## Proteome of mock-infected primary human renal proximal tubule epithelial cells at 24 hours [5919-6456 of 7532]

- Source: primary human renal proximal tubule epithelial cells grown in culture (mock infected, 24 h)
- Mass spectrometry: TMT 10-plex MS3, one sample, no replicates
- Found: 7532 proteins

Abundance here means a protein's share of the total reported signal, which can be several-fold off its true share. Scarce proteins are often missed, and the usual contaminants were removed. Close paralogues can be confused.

rank,gene,accession,amount (ppm)
5919,COA5,Q86WW8,25
5920,GTF2H3,Q13889,25
5921,CAMK1D,Q8IU85,25
5922,GPCPD1,Q9NPB8,25
5923,SGPP1,Q9BX95,25
5924,CA12,O43570,25
5925,MAP2K5,Q13163,25
5926,SIL1,D6REA1,25
5927,WIPF1,O43516,25
5928,ADAM15,Q13444,25
5929,ENTPD4,Q9Y227,25
5930,DPH1,Q9BZG8,25
5931,NDE1,Q9NXR1,25
5932,GOLGA7,Q7Z5G4,25
5933,NUDT8,Q8WV74,25
5934,PM20D2,Q8IYS1,25
5935,PTDSS2,Q9BVG9,25
5936,GMEB1,Q9Y692,25
5937,SEPHS2,Q99611,25
5938,ADGRG6,Q86SQ4,25
5939,BLOC1S1,P78537,25
5940,EMC4,Q5J8M3,25
5941,ASXL2,Q76L83,25
5942,C11orf98,E9PRG8,25
5943,LENG1,Q96BZ8,25
5944,CBR4,Q8N4T8,25
5945,RIOX2,Q8IUF8,25
5946,GPX3,P22352,25
5947,SCAP,Q12770,25
5948,PPP1R35,Q8TAP8,25
5949,CST3,P01034,25
5950,MYO5C,Q9NQX4,25
5951,PLCD3,Q8N3E9,25
5952,TTI2,Q6NXR4,25
5953,SEC61B,P60468,25
5954,PRR14L,Q5THK1,25
5955,PCTP,Q9UKL6,25
5956,RIC8B,B7WPL0,25
5957,PCLAF,H0YMA4,25
5958,POU3F3,P20264,25
5959,ZFYVE21,Q9BQ24,25
5960,DNAJB14,Q8TBM8,25
5961,XPR1,Q9UBH6,25
5962,KDM2B,Q8NHM5,25
5963,HSD17B7,P56937,25
5964,TMUB1,Q9BVT8,25
5965,XYLB,O75191,25
5966,GAS6,Q14393,25
5967,ATP8B1,O43520,25
5968,WWP2,O00308,25
5969,KCTD21,Q4G0X4,24
5970,OMA1,Q96E52,24
5971,ATP6AP2,O75787,24
5972,GPN1,Q9HCN4,24
5973,PDE10A,Q9Y233,24
5974,EIF4EBP2,Q13542,24
5975,RMDN2,Q96LZ7,24
5976,CTIF,O43310,24
5977,HECA,Q9UBI9,24
5978,ABT1,Q9ULW3,24
5979,GRIP1,Q9Y3R0,24
5980,CCNA2,P20248,24
5981,SUV39H1,O43463,24
5982,TRAF7,Q6Q0C0,24
5983,CLPTM1L,Q96KA5,24
5984,SSH2,F5H527,24
5985,FAM3A,P98173,24
5986,PPP1R8,Q12972,24
5987,NOC4L,Q9BVI4,24
5988,CEP164,Q9UPV0,24
5989,CUEDC1,Q9NWM3,24
5990,FZD6,O60353,24
5991,ELMO3,Q96BJ8,24
5992,ATG4B,Q9Y4P1,24
5993,BCL9,O00512,24
5994,INPP1,P49441,24
5995,NEURL4,Q96JN8,24
5996,ZNF706,Q9Y5V0,24
5997,LRRC58,Q96CX6,24
5998,GINM1,Q9NU53,24
5999,AIFM2,Q9BRQ8,24
6000,HPS5,Q9UPZ3,24
6001,CNOT7,Q9UIV1,24
6002,CRISPLD2,Q9H0B8,24
6003,TSPAN6,O43657,24
6004,DEF6,Q9H4E7,24
6005,CCDC28A,Q8IWP9,24
6006,RAD54L2,Q9Y4B4,24
6007,CRTC3,Q6UUV7,24
6008,MRTFA,Q969V6,24
6009,CTSO,P43234,24
6010,MIB2,Q96AX9,24
6011,SIKE1,Q9BRV8,24
6012,TPCN1,Q9ULQ1,24
6013,KAT2A,Q92830,24
6014,NDUFAF5,Q5TEU4,24
6015,ALOX15B,O15296,24
6016,CHKB,Q9Y259,24
6017,DHRS3,O75911,24
6018,CDKN2C,P42773,24
6019,TRIM55,Q9BYV6,24
6020,PAAF1,F5H0C4,24
6021,FBXO5,Q9UKT4,24
6022,GM2A,P17900,24
6023,ACP6,Q9NPH0,24
6024,R3HDM1,Q15032,24
6025,AKT1S1,Q96B36,24
6026,METAP1D,Q6UB28,24
6027,DCAF16,Q9NXF7,24
6028,ANTXR2,P58335,24
6029,IPO13,O94829,24
6030,PGAP4,Q9BRR3,24
6031,JADE3,Q92613,24
6032,STARD3,J3QLM1,24
6033,ZCCHC3,Q9NUD5,24
6034,DHX32,Q7L7V1,24
6035,SGK2,Q9HBY8,24
6036,RNF123,Q5XPI4,24
6037,FBXO3,Q9UK99,24
6038,EXT1,Q16394,24
6039,ADSS1,Q8N142,24
6040,MCL1,Q07820,24
6041,FAM47A,Q5JRC9,24
6042,IRF9,Q00978,24
6043,ZC3H12C,Q9C0D7,24
6044,HINT3,Q9NQE9,23
6045,CRYBG2,E7ET48,23
6046,RPUSD3,Q6P087,23
6047,FIG4,Q92562,23
6048,UBQLN4,Q9NRR5,23
6049,RPL37,P61927,23
6050,RNF41,Q9H4P4,23
6051,DHCR24,Q15392,23
6052,WDR59,Q6PJI9,23
6053,TAF8,Q7Z7C8,23
6054,EXT2,Q93063,23
6055,LRRC1,Q9BTT6,23
6056,NUS1,Q96E22,23
6057,TMEM62,Q0P6H9,23
6058,KEAP1,Q14145,23
6059,CMTR2,Q8IYT2,23
6060,AP5M1,E7EQ45,23
6061,TLE5,Q08117,23
6062,GAS2L3,Q86XJ1,23
6063,CYB5R2,Q6BCY4,23
6064,MFHAS1,Q9Y4C4,23
6065,ZNF395,Q9H8N7,23
6066,SCO1,O75880,23
6067,C12orf75,F8VQD4,23
6068,MCRIP2,Q9BUT9,23
6069,RNF2,Q99496,23
6070,TXNL4B,Q9NX01,23
6071,EPHB3,P54753,23
6072,RAB3D,O95716,23
6073,CDC7,O00311,23
6074,C1D,J3KPZ4,23
6075,TCEAL4,Q96EI5,23
6076,UBP1,Q9NZI7,23
6077,CUEDC2,Q9H467,23
6078,MRPL10,Q7Z7H8,23
6079,BTRC,Q9Y297,23
6080,DPY30,Q9C005,23
6081,STARD7,Q9NQZ5,23
6082,ZBTB4,Q9P1Z0,23
6083,MCTP2,Q6DN12,23
6084,THG1L,Q9NWX6,23
6085,MECR,Q9BV79,23
6086,POLR2I,P36954,23
6087,CNTN1,Q12860,23
6088,HYCC1,Q9BYI3,23
6089,IFT56,A0AVF1,23
6090,BCAS3,Q9H6U6,23
6091,CRADD,P78560,23
6092,ABCD1,P33897,23
6093,UBE2Q2,Q8WVN8,23
6094,ETAA1,Q9NY74,23
6095,SMYD4,Q8IYR2,23
6096,TBPL1,P62380,23
6097,NSL1,Q96IY1,23
6098,PLEKHG5,O94827,23
6099,ECSIT,Q9BQ95,23
6100,UBE2J2,Q8N2K1,23
6101,FKBP14,Q9NWM8,23
6102,PRPF40B,F8VU11,23
6103,SHISA2,Q6UWI4,23
6104,TMEM259,Q4ZIN3,23
6105,TOR3A,Q9H497,23
6106,GCHFR,P30047,23
6107,RENBP,P51606,23
6108,PIN4,Q9Y237,23
6109,ALDH3B1,P43353,23
6110,OARD1,Q9Y530,23
6111,PRICKLE3,H0Y413,23
6112,MOSPD1,Q9UJG1,23
6113,DOK1,Q99704,23
6114,PIK3CB,P42338,23
6115,ACTR8,Q9H981,23
6116,TYW1,Q9NV66,23
6117,LYRM7,Q5U5X0,23
6118,BOLA2,Q9H3K6,23
6119,SH3TC1,Q8TE82,23
6120,CHEK2,O96017,23
6121,IRS2,Q9Y4H2,23
6122,MRPL21,Q7Z2W9,23
6123,NRBF2,Q96F24,23
6124,PROM1,O43490,23
6125,SLC7A1,P30825,23
6126,SGSM3,Q96HU1,22
6127,MAP4K2,Q12851,22
6128,RILPL2,Q969X0,22
6129,SFXN4,Q6P4A7,22
6130,PCMTD1,Q96MG8,22
6131,HERC3,Q15034,22
6132,BMPR2,Q13873,22
6133,ZNF217,O75362,22
6134,ARL15,Q9NXU5,22
6135,MAPDA,Q6DHV7,22
6136,AP1S2,P56377,22
6137,NBR1,Q14596,22
6138,USP22,Q9UPT9,22
6139,NAB1,Q13506,22
6140,MKNK2,Q9HBH9,22
6141,ESRRA,P11474,22
6142,PCDH1,Q08174,22
6143,TNRC18,H9KVB4,22
6144,SNRPE,P62304,22
6145,AURKB,Q96GD4,22
6146,MID1IP1,Q9NPA3,22
6147,CREB1,P16220,22
6148,FOXJ3,Q9UPW0,22
6149,FOXO3,O43524,22
6150,HCFC2,Q9Y5Z7,22
6151,PROSER1,Q86XN7,22
6152,CMSS1,Q9BQ75,22
6153,NLRX1,Q86UT6,22
6154,RHOT1,Q8IXI2,22
6155,SDC1,P18827,22
6156,MAD2L1,Q13257,22
6157,ASDURF,L0R819,22
6158,MTERF4,Q7Z6M4,22
6159,RGS20,O76081,22
6160,LDAF1,Q96B96,22
6161,DNAL1,Q4LDG9,22
6162,STEEP1,Q9H5V9,22
6163,CCDC82,Q8N4S0,22
6164,CWC25,Q9NXE8,22
6165,CDC25C,P30307,22
6166,ARL2BP,Q9Y2Y0,22
6167,MIEF1,B0QY95,22
6168,MIS12,Q9H081,22
6169,PIP5K1C,O60331,22
6170,PAN2,Q504Q3,22
6171,RNF169,Q8NCN4,22
6172,FAM213B,J3KPF5,22
6173,MPDU1,O75352,22
6174,CDCA7L,Q96GN5,22
6175,RNF149,Q8NC42,22
6176,MDK,E9PLM6,22
6177,SCAI,Q8N9R8,22
6178,UXT,Q9UBK9,22
6179,ANKRD39,Q53RE8,22
6180,MAN2B2,Q9Y2E5,22
6181,GGCX,P38435,22
6182,FZR1,Q9UM11,22
6183,TCEA3,O75764,22
6184,PARP10,E9PNI7,22
6185,CNNM3,Q8NE01,22
6186,YIPF6,Q96EC8,22
6187,RCCD1,A6NED2,22
6188,FRMD4B,Q9Y2L6,22
6189,GNB5,O14775,22
6190,SYTL1,Q8IYJ3,22
6191,GALNT16,Q8N428,22
6192,ELOF1,K7EMV4,22
6193,PHF23,Q9BUL5,22
6194,ATP6AP1,Q15904,22
6195,RAB11FIP2,Q7L804,22
6196,FOXO1,Q12778,22
6197,DTL,Q9NZJ0,22
6198,CENPT,Q96BT3,22
6199,KRIT1,O00522,21
6200,POT1,Q9NUX5,21
6201,PLEKHA3,Q9HB20,21
6202,EURL,Q9NYK6,21
6203,H1-2,P16403,21
6204,TRIAP1,O43715,21
6205,CCDC127,Q96BQ5,21
6206,SELENOT,P62341,21
6207,NELFCD,H0UI80,21
6208,STK16,O75716,21
6209,BLOC1S2,Q6QNY1,21
6210,MAGT1,Q9H0U3,21
6211,TIMM8B,G3XAN8,21
6212,UVSSA,Q2YD98,21
6213,AFAP1,Q8N556,21
6214,MRPL33,O75394,21
6215,SLC33A1,O00400,21
6216,NRK,F5H049,21
6217,MXRA7,Q6ZR64,21
6218,PACS2,Q86VP3,21
6219,LSM8,O95777,21
6220,MRAS,O14807,21
6221,RPS4Y1,P22090,21
6222,TRMT112,Q9UI30,21
6223,GPRASP2,Q96D09,21
6224,KCTD10,Q9H3F6,21
6225,SAP30,O75446,21
6226,NDUFAF3,Q9BU61,21
6227,DPYSL4,O14531,21
6228,PEX6,Q13608,21
6229,LRP4,O75096,21
6230,DNASE2,O00115,21
6231,MR1,Q95460,21
6232,ZNF618,Q5T7W0,21
6233,PARL,Q9H300,21
6234,NUDT15,Q9NV35,21
6235,CLUAP1,J3KNW5,21
6236,ATAD5,Q96QE3,21
6237,PPDPF,Q9H3Y8,21
6238,CASP9,F8VVS7,21
6239,SLC1A1,P43005,21
6240,CHD7,Q9P2D1,21
6241,ATP5F1E,P56381,21
6242,TAB3,Q8N5C8,21
6243,MRPL54,Q6P161,21
6244,STYX,Q8WUJ0,21
6245,PCNX1,Q96RV3,21
6246,PIP4P1,Q86T03,21
6247,ACTR5,Q9H9F9,21
6248,TYSND1,Q2T9J0,21
6249,MIGA1,Q8NAN2,21
6250,CACNB3,P54284,21
6251,AGPAT1,Q99943,21
6252,SUV39H2,Q9H5I1,21
6253,ZFAND5,O76080,21
6254,TNK1,Q13470,21
6255,FCF1,Q9Y324,21
6256,DIPK2A,Q8NDZ4,21
6257,PIGA,P37287,21
6258,PAAT,Q9H8K7,21
6259,WDR62,O43379,21
6260,MBNL2,Q5VZF2,21
6261,ATP10D,Q9P241,21
6262,RUSF1,Q96GQ5,21
6263,BRCA2,P51587,21
6264,ZNF316,A6NFI3,21
6265,LMAN2L,Q9H0V9,21
6266,HLCS,P50747,21
6267,RBBP9,O75884,21
6268,EMC10,M0R2A0,21
6269,FHIP2B,Q86V87,21
6270,TTC13,Q8NBP0,21
6271,NRM,H0Y6T6,21
6272,CNOT2,Q9NZN8,21
6273,ZNF703,Q9H7S9,21
6274,TMEM192,Q8IY95,21
6275,BNIP3L,O60238,21
6276,HERPUD1,Q15011,21
6277,CD47,Q08722,21
6278,C18orf21,Q32NC0,21
6279,ARHGEF6,Q15052,21
6280,ANAPC13,Q9BS18,21
6281,RFLNB,Q8N5W9,21
6282,NME1,P15531,21
6283,CNOT8,Q9UFF9,21
6284,RAP2B,P61225,21
6285,TTC31,Q49AM3,21
6286,CEP78,Q5JTW2,21
6287,SERPINI1,Q99574,21
6288,TTC33,Q6PID6,21
6289,ERICH1,Q86X53,21
6290,CISD3,P0C7P0,21
6291,TTC19,Q6DKK2,21
6292,CRELD2,Q6UXH1,21
6293,NOTCH3,Q9UM47,20
6294,RPL26L1,Q9UNX3,20
6295,MLLT6,P55198,20
6296,BBS2,Q9BXC9,20
6297,LYSMD2,Q8IV50,20
6298,RPL39,P62891,20
6299,NTN4,Q9HB63,20
6300,PHF12,Q96QT6,20
6301,TCF7L2,Q9NQB0,20
6302,OGN,P20774,20
6303,INTS2,Q9H0H0,20
6304,NMRK1,Q9NWW6,20
6305,PPP2R5C,Q13362,20
6306,TIMMDC1,Q9NPL8,20
6307,DROSHA,Q9NRR4,20
6308,MED7,O43513,20
6309,AGAP3,Q96P47,20
6310,FAM135A,Q9P2D6,20
6311,METTL9,Q9H1A3,20
6312,PKIB,Q5T0Z6,20
6313,NAPB,Q9H115,20
6314,CTSV,O60911,20
6315,MRM2,Q9UI43,20
6316,ACSS1,Q9NUB1,20
6317,FRK,P42685,20
6318,NFKBIL1,Q9UBC1,20
6319,SUCO,Q9UBS9,20
6320,UBXN2B,Q14CS0,20
6321,ATP9B,O43861,20
6322,ZNF384,Q8TF68,20
6323,TNFRSF6B,O95407,20
6324,MRPL53,Q96EL3,20
6325,ZYG11B,Q9C0D3,20
6326,VASN,Q6EMK4,20
6327,DUS1L,Q6P1R4,20
6328,SLC35B3,Q9H1N7,20
6329,MRPL42,S4R2Z7,20
6330,USP31,Q70CQ4,20
6331,CBX6,O95503,20
6332,COQ3,Q9NZJ6,20
6333,TOB2,Q14106,20
6334,DPYS,Q14117,20
6335,CMC2,Q9NRP2,20
6336,AMOTL2,Q9Y2J4,20
6337,PRKX,P51817,20
6338,CXCL14,O95715,20
6339,TRAF3IP1,Q8TDR0,20
6340,MIGA2,Q7L4E1,20
6341,MYO6,Q5JVM0,20
6342,AZI2,Q9H6S1,20
6343,CA13,Q8N1Q1,20
6344,ZBTB7A,O95365,20
6345,NHLRC3,Q5JS37,20
6346,TTPAL,Q9BTX7,20
6347,TAPT1,Q6NXT6,20
6348,RPS15A,P62244,20
6349,PUS3,Q9BZE2,20
6350,CLK3,P49761,20
6351,STN1,Q9H668,20
6352,GATB,O75879,20
6353,ZNF346,Q9UL40,20
6354,MISP3,Q96FF7,20
6355,AGPAT4,Q9NRZ5,20
6356,BID,P55957,20
6357,ATRIP,Q8WXE1,20
6358,ARL4C,P56559,20
6359,NUDT19,A8MXV4,20
6360,C1orf21,Q9H246,20
6361,KIAA0513,O60268,20
6362,BNIP1,Q12981,20
6363,TREX1,Q9NSU2,20
6364,MRPL23,Q16540,20
6365,C2orf69,Q8N8R5,20
6366,NES,P48681,20
6367,NPEPL1,Q8NDH3,20
6368,MAX,P61244,20
6369,GKAP1,Q5VSY0,20
6370,PCNX3,Q9H6A9,20
6371,KIAA0930,Q6ICG6,20
6372,ACOT11,Q8WXI4,20
6373,PCIF1,Q9H4Z3,20
6374,SANBR,Q6NSI8,20
6375,C12orf43,F5H7W8,20
6376,CLNS1A,P54105,20
6377,ASF1A,Q9Y294,20
6378,PHF1,O43189,20
6379,SNAP91,O60641,20
6380,MTHFSD,Q2M296,19
6381,AMFR,Q9UKV5,19
6382,TMEM51,Q9NW97,19
6383,GLCE,O94923,19
6384,TBPL2,Q6SJ96,19
6385,SMPD2,O60906,19
6386,VAMP5,O95183,19
6387,UBAC2,Q8NBM4,19
6388,N4BP2,Q86UW6,19
6389,STARD5,Q9NSY2,19
6390,LIN9,H0Y322,19
6391,LNX2,Q8N448,19
6392,ZBTB7B,O15156,19
6393,KCTD2,Q14681,19
6394,SPAG5,Q96R06,19
6395,MIEN1,Q9BRT3,19
6396,RNF181,Q9P0P0,19
6397,MID2,Q9UJV3,19
6398,POP4,O95707,19
6399,SLC25A16,P16260,19
6400,GFER,P55789,19
6401,AREG,D6RFX5,19
6402,MATK,P42679,19
6403,CBX8,Q9HC52,19
6404,MOB2,Q70IA6,19
6405,VMP1,Q96GC9,19
6406,COP1,Q8NHY2,19
6407,DR1,Q01658,19
6408,STARD10,Q9Y365,19
6409,POGK,Q9P215,19
6410,NECTIN1,Q15223,19
6411,GPX2,P18283,19
6412,SGK3,Q96BR1,19
6413,ABCC8,Q09428,19
6414,B4GALT4,O60513,19
6415,ELFN2,Q5R3F8,19
6416,UGT3A1,Q6NUS8,19
6417,TRAF3,Q13114,19
6418,CASZ1,Q86V15,19
6419,DIP2C,Q9Y2E4,19
6420,PLXNA2,O75051,19
6421,CYS1,Q717R9,19
6422,RHBDF1,Q96CC6,19
6423,KCTD14,Q9BQ13,19
6424,OSTC,Q9NRP0,19
6425,NECAP1,Q8NC96,19
6426,KBTBD4,Q9NVX7,19
6427,RANBP10,R4GMX8,19
6428,SLC38A2,Q96QD8,19
6429,TMUB2,Q71RG4,19
6430,TPRG1L,Q5T0D9,19
6431,NEK8,Q86SG6,19
6432,PLAUR,Q03405,19
6433,GRAMD2B,Q96HH9,19
6434,ZNF407,Q9C0G0,19
6435,C9orf85,Q96MD7,19
6436,EYA3,Q99504,19
6437,PRDM2,Q13029,19
6438,FCHSD1,Q86WN1,19
6439,FAM83D,Q9H4H8,19
6440,ZNF654,Q8IZM8,19
6441,EFCAB14,O75071,19
6442,TMEM59,Q9BXS4,19
6443,EXO1,Q9UQ84,19
6444,TDRP,Q86YL5,19
6445,PFDN1,O60925,19
6446,SCAMP3,O14828,19
6447,NECTIN2,Q92692,19
6448,PREB,Q9HCU5,19
6449,HMGXB3,Q12766,18
6450,PLEKHH2,Q8IVE3,18
6451,PHF20L1,A8MW92,18
6452,IFFO1,Q0D2I5,18
6453,SLC5A6,Q9Y289,18
6454,BLOC1S5,Q8TDH9,18
6455,CMIP,Q8IY22,18
6456,NPHP3,Q7Z494,18